**Non-esterified fatty acids in skeletal muscle from human control surgical patients**

Skeletal muscle biopsies were taken from adults without cancer who were undergoing abdominal surgery. They serve as controls in a study of muscle wasting in pancreatic cancer cachexia. A targeted panel measured free (non-esterified) fatty acids, the unbound pool that muscle takes up from blood or releases from stored triglyceride.

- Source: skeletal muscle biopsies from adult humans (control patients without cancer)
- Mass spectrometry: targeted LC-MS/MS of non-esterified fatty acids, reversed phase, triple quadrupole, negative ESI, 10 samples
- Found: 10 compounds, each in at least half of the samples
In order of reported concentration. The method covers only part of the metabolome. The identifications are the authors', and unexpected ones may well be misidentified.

1. Oleic acid
2. Palmitic acid
3. Linoleic acid
4. Stearic acid
5. DHA
6. Palmitoleic acid
7. Arachidonic acid
8. Linolenic acid
9. Myristic acid
10. EPA

Oleic, palmitic, linoleic and stearic acids lead the panel, consistent with the common dietary and stored fatty acids of human tissue. The long-chain omega-3 fatty acid DHA ranks fifth, well above EPA, which is the lowest of the ten. Biopsies can carry adipocytes lying between muscle fibres, and the free fatty acid pool can shift with fasting before surgery.